# cfi (Complement factor I), Salmo salar [A0A1S3QGX2]

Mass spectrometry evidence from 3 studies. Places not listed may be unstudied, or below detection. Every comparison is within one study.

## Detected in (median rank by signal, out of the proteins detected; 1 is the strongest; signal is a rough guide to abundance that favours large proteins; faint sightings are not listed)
- blood serum [#34 of 440 (1 study)]
- blood plasma [#32 of 370 (1 study)]
- pituitary gland [#2000 of 9400 (1 study)]
- telencephalon [#4900 of 9700 (1 study)]
- medulla oblongata [#5600 of 9100 (1 study)]
- cerebellum [#6000 of 9300 (1 study)]
- optic tectum [#6200 of 9400 (1 study)]